Solanum lycopersicum FAS1 domain-containing protein (A0A3Q7ELA6)

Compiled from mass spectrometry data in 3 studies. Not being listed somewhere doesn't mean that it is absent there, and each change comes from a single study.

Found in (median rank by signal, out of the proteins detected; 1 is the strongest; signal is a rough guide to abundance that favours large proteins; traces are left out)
• stamen  no. 780 of 2100 (1 study)

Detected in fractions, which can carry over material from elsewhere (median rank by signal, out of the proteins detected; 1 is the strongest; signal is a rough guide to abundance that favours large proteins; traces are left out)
• phloem exudate  no. 36 of 1900 (1 study)
• leaf, apoplast  no. 36 of 520 (1 study)